== NP-40-soluble proteome of replicatively senescent versus proliferating human IMR90 lung fibroblasts (1 to 374 of 748) ==

IMR90 human fetal lung fibroblasts were grown until most cells had entered replicative senescence, a permanent arrest triggered by telomere erosion, and compared with early-passage dividing cells. Lysates were treated with NP-40, and the fraction that stayed in solution after ultracentrifugation was measured.

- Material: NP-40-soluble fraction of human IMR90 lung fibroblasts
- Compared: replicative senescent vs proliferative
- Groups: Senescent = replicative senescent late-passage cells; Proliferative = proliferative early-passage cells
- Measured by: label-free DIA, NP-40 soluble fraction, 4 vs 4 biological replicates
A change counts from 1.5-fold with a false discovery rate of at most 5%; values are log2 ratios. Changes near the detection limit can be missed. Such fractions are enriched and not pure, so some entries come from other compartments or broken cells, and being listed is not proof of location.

Of 6944 proteins compared, 318 were higher and 430 lower in “Senescent” than in “Proliferative”.

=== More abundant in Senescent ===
gene	log2_ratio	q
AHR	+3.0	0.04
PTGS1	+2.5	2e-07
TNFAIP2	+2.5	0.0001
ARID5B	+2.4	0.03
SFRP1	+2.4	1e-05
QPRT	+2.3	3e-06
GPNMB	+2.2	6e-07
OAS3	+2.2	0.0006
CALB2	+2.1	2e-05
KYNU	+2.0	4e-05
MFSD6	+1.9	0.003
RAB27B	+1.8	0.002
LAMA4	+1.6	4e-06
INSR	+1.6	0.0009
ADGRA3	+1.6	0.01
CTSF	+1.6	0.007
ELFN2	+1.6	0.001
CYLD	+1.5	0.03
HMGA2	+1.5	1e-05
KIAA1217	+1.4	0.01
EEF1A2	+1.4	2e-05
BTBD8	+1.4	0.002
CCND3	+1.4	0.04
SYNE3	+1.4	0.003
FBXL8	+1.4	0.008
GPAT3	+1.3	0.002
MME	+1.3	4e-05
CARD16	+1.3	0.0009
ARMCX2	+1.3	0.003
H1-0	+1.3	0.007
TMTC1	+1.3	0.006
OPLAH	+1.3	0.0001
FLVCR2	+1.3	0.04
CES2	+1.2	8e-05
SPATA18	+1.2	0.003
SQOR	+1.2	1e-05
BAIAP2L1	+1.2	0.002
SVIL	+1.2	0.0006
OXR1	+1.2	2e-05
CRYBG1	+1.2	0.0007
DPP4	+1.2	4e-05
CASS4	+1.2	0.01
NPTX1	+1.2	1e-05
TRPV4	+1.2	0.01
FBLN2	+1.2	0.008
NES	+1.1	0.001
IDUA	+1.1	0.0001
MYO18A	+1.1	0.003
FUCA1	+1.1	0.0006
PGPEP1	+1.1	0.02
IGFBP5	+1.1	6e-05
RDH10	+1.1	0.05
PLEKHA5	+1.1	0.001
MFAP4	+1.1	0.05
LRRC17	+1.1	0.0008
ALDH3B1	+1.1	0.007
CTH	+1.1	0.01
SIAE	+1.1	0.0003
CLDN1	+1.1	0.003
PDK1	+1.0	5e-05
ALDH5A1	+1.0	0.004
MYLK	+1.0	0.0001
ERAP2	+1.0	7e-05
LPIN3	+1.0	0.005
MAN1C1	+1.0	0.0004
FGD4	+1.0	0.005
DNAH8	+1.0	0.04
MAP1A	+1.0	0.0006
DGLUCY	+1.0	0.002
CRYL1	+1.0	0.04
SLC67A1	+1.0	0.002
SLC22A4	+1.0	9e-05
TSPAN10	+1.0	0.0001
SGSH	+1.0	0.0002
F3	+1.0	0.003
GPR155	+1.0	0.03
PCMTD1	+1.0	0.005
PLCB4	+1.0	0.0003
CPNE7	+1.0	0.02
SERPINE2	+1.0	0.0003
ABCA1	+1.0	0.0003
NAV1	+1.0	0.01
COL7A1	+1.0	0.0004
CERS1	+1.0	0.008
GSN	+1.0	0.0008
RRM2B	+0.9	3e-05
ASS1	+0.9	0.003
SLC9B2	+0.9	0.04
GALNT5	+0.9	0.0002
FTL	+0.9	0.0001
SGCD	+0.9	0.0004
PGM5	+0.9	0.0001
CYFIP2	+0.9	0.0006
PPP1R9B	+0.9	0.004
NUCKS1	+0.9	0.005
CRABP2	+0.9	0.0002
CPQ	+0.9	0.001
SGIP1	+0.9	0.002
BBS7	+0.9	0.004
DPP7	+0.9	0.0001
PALM2AKAP2	+0.9	0.0006
PSTPIP2	+0.9	0.004
TMEM120A	+0.9	0.005
FAP	+0.9	4e-05
WASHC2C	+0.9	0.02
PCDHGB5	+0.9	0.03
KATNAL1	+0.9	0.03
ACAA1	+0.9	0.004
S100A6	+0.9	0.01
MROH1	+0.9	0.03
DHRS1	+0.9	0.001
ARSL	+0.9	0.04
ALDH2	+0.9	0.0002
ARSA	+0.9	0.0003
GAA	+0.9	0.0004
NDRG1	+0.9	0.0005
TMEM119	+0.9	0.0006
SLC17A5	+0.9	0.0006
TNFSF4	+0.9	0.002
OGFRL1	+0.9	0.01
ABCG2	+0.9	0.005
DOK1	+0.8	0.01
TMEM35A	+0.8	0.0008
CD82	+0.8	0.0005
CTSB	+0.8	0.0004
ABAT	+0.8	0.01
EEA1	+0.8	0.0003
CPPED1	+0.8	0.0002
STARD5	+0.8	0.003
HMGA1	+0.8	0.0004
HMGN4	+0.8	0.03
AMPD3	+0.8	0.001
APOL2	+0.8	6e-05
BNIP3	+0.8	0.007
SPECC1	+0.8	0.002
TMT1A	+0.8	0.0009
PAG1	+0.8	0.004
NOTCH3	+0.8	0.001
SYNPO	+0.8	0.001
PSD3	+0.8	0.02
PRKCD	+0.8	0.005
PTPRM	+0.8	0.0004
PYROXD2	+0.8	0.0006
TRADD	+0.8	0.002
ANPEP	+0.8	0.0003
SELENBP1	+0.8	8e-05
MYH9	+0.8	0.04
SERPINB2	+0.8	0.0001
DPYD	+0.8	0.01
SESN2	+0.8	0.006
PRMT9	+0.8	0.009
STS	+0.8	0.0009
MAPRE3	+0.8	0.0008
GLB1	+0.8	0.003
PDCD4	+0.8	0.003
AHNAK2	+0.8	0.001
GABARAPL1	+0.8	0.01
SYTL2	+0.8	0.004
TPCN1	+0.8	0.005
NEXN	+0.8	0.01
NAALADL2	+0.8	0.003
MMP2	+0.8	0.0001

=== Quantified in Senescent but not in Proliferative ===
symbol	replicates_detected
TMEM158	4/4
GPR37	4/4
WNT16	4/4
CTSH	4/4
DYSF	4/4
PLIN4	4/4
COL11A1	4/4
SLC6A15	4/4
TMEM130	4/4
EPHX4	4/4
SLC16A6	4/4
VNN1	4/4
IGDCC4	4/4
ELFN1	4/4
ITPR3	4/4
OFD1	4/4

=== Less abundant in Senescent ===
gene	log2_ratio	q
SLC7A2	-2.8	1e-05
PRXL2A	-2.5	0.0001
AMIGO2	-2.5	4e-05
PDE1C	-2.4	2e-06
THBS2	-2.3	0.004
PCLAF	-2.3	0.0003
DROSHA	-2.2	0.02
ENDOD1	-2.1	7e-07
CRYAB	-2.1	3e-07
PSMC3IP	-2.0	2e-05
LRP4	-2.0	0.01
KRT18	-1.9	0.0002
TK1	-1.9	3e-06
QNG1	-1.8	5e-06
GINS3	-1.8	1e-05
TYMS	-1.8	5e-06
CTHRC1	-1.7	1e-06
KIF22	-1.7	6e-05
CSDC2	-1.7	0.03
UBE2T	-1.7	5e-06
CCNA2	-1.7	0.0002
SMAD2	-1.7	0.02
NCAPG2	-1.7	0.002
CTCF	-1.7	0.008
TOP2A	-1.7	0.05
PRRX2	-1.6	0.0003
CRMP1	-1.6	6e-06
UHRF1	-1.6	1e-05
RRM2	-1.6	3e-05
EZH2	-1.6	0.002
KIF11	-1.6	8e-06
NCAPH2	-1.6	0.0002
CDK1	-1.6	5e-06
GINS2	-1.6	1e-05
DUT	-1.5	2e-05
LRP5	-1.5	0.03
FAM83D	-1.5	0.0005
MCM6	-1.5	0.0001
PRIM2	-1.5	3e-05
MCM5	-1.5	2e-05
MCM4	-1.5	9e-05
GINS1	-1.5	0.002
SKA3	-1.5	7e-05
SLC7A14	-1.5	4e-05
CENPH	-1.5	0.003
ADGRG6	-1.4	0.004
SHCBP1	-1.4	0.0008
MCM7	-1.4	6e-05
KIF4A	-1.4	0.0004
AURKB	-1.4	0.0007
MCM2	-1.4	7e-05
CCNB1	-1.4	4e-05
MCM3	-1.4	8e-05
ADARB1	-1.4	0.0002
ASF1B	-1.4	0.0002
CDCA5	-1.3	0.003
SPC25	-1.3	0.0002
MMP1	-1.3	0.0001
SPC24	-1.3	0.0002
POLA1	-1.3	8e-05
RFLNB	-1.3	0.0004
ID1	-1.3	0.001
CD320	-1.3	2e-05
PRIM1	-1.3	0.002
HVCN1	-1.3	0.005
KIAA1143	-1.3	0.02
SLC38A5	-1.3	0.0005
NCAPD3	-1.3	0.004
GINS4	-1.3	2e-05
HPDL	-1.3	0.0004
CKS2	-1.3	0.0005
MASTL	-1.3	0.0003
WDR62	-1.3	0.002
PDLIM3	-1.3	0.0008
SPAG5	-1.2	7e-05
GYG1	-1.2	6e-05
ZBED1	-1.2	0.001
PBK	-1.2	3e-05
KIF23	-1.2	0.0005
UBE2S	-1.2	1e-05
MAD2L1	-1.2	4e-06
NSMCE2	-1.2	0.002
UBE2D1	-1.2	0.01
NOP10	-1.2	0.01
AXL	-1.2	5e-05
KIF15	-1.2	0.0001
CENPI	-1.2	0.01
CD274	-1.2	0.0002
ITGA11	-1.2	0.006
KIF2C	-1.2	0.0002
DHFR	-1.1	0.001
CHAF1B	-1.1	0.0003
SLC6A6	-1.1	6e-05
POLE	-1.1	0.0006
KNSTRN	-1.1	0.02
CHEK1	-1.1	0.001
HMGB2	-1.1	0.007
TPX2	-1.1	0.0001
ANLN	-1.1	0.0002
SNCG	-1.1	0.002
SLC43A3	-1.1	0.0002
DNMT1	-1.1	0.0001
DCTPP1	-1.1	0.0008
ARF1	-1.1	0.0003
CHRAC1	-1.1	0.0001
LAPTM4B	-1.1	0.003
TIPIN	-1.1	0.007
SMC4	-1.1	0.0001
CRIM1	-1.1	0.003
HMMR	-1.1	6e-05
TMPO	-1.1	0.0001
RAD18	-1.1	0.0006
NCAPG	-1.1	0.0001
DLGAP5	-1.1	0.0002
FLRT2	-1.0	0.0009
SLC1A4	-1.0	0.0005
ZNF768	-1.0	0.005
CDK2	-1.0	3e-05
H1-10	-1.0	0.001
POLA2	-1.0	2e-05
TSPYL5	-1.0	0.001
CGGBP1	-1.0	1e-05
PPP1R13L	-1.0	0.003
MAFF	-1.0	0.002
CHTF18	-1.0	0.02
RFC3	-1.0	0.0005
GALNT3	-1.0	0.0007
CCN2	-1.0	0.0001
THBS3	-1.0	0.005
NCAPH	-1.0	0.0002
SMC2	-1.0	0.0002
BCORL1	-1.0	0.01
CBX5	-1.0	0.0003
ZBTB21	-1.0	0.03
RB1	-1.0	6e-05
ZWILCH	-1.0	0.0006
HMGCS1	-1.0	0.0002
PSRC1	-1.0	0.0006
DDX39A	-1.0	0.0009
NUDT15	-1.0	0.0002
SUZ12	-1.0	0.0001
SYT11	-1.0	0.01
NCAPD2	-1.0	0.0001
HAS2	-1.0	0.003
TDP1	-1.0	0.002
CDKN2C	-1.0	0.0002
CENPF	-1.0	0.001
NDC80	-0.9	0.003
POLE3	-0.9	0.0004
KPNA2	-0.9	2e-05
ARF3	-0.9	0.01
HDAC4	-0.9	0.02
VRK1	-0.9	0.001
ENPP1	-0.9	0.0004
MSH2	-0.9	0.0004
SDHAF2	-0.9	0.002
NMRAL1	-0.9	0.0009
LMNB1	-0.9	0.007
RFC2	-0.9	0.003
KIFC1	-0.9	0.001
SMC6	-0.9	0.002
COL13A1	-0.9	0.0007

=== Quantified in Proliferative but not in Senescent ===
symbol	replicates_detected
CLEC14A	4/4
TNFRSF11B	4/4
CENPM	4/4
RBP1	4/4
GSTM5	4/4
ACAN	4/4
APOBEC3B	4/4
TNFRSF10A	4/4
NDN	4/4
LYN	4/4
PTGFRN	4/4
BCHE	4/4
CKS1B	4/4
PHYHD1	4/4
SKA1	4/4
KRT7	4/4
CIT	4/4
TIMELESS	4/4
TTK	4/4
NECTIN1	4/4
KAT7	4/4
DSG2	4/4
ROR2	4/4
GRPR	4/4
UTP3	4/4
FANCI	4/4
HEPH	4/4
KCTD15	4/4
CCNB2	4/4
SNCA	4/4
CERK	4/4
CTAG2	4/4
CENPL	4/4
IRF6	4/4

Declines in replication and mitotic proteins (TK1, TYMS, RRM2, CCNA2, TOP2A, GINS3) and in lamin B1 are hallmark features of senescent arrest. Rises include the kynurenine-pathway enzymes KYNU and QPRT, the interferon-induced OAS3, and lysosomal cathepsins F and H, in line with the lysosomal expansion and inflammatory signalling typical of senescent cells. The four replicates per condition are parallel cultures of a single cell line, not independent donors.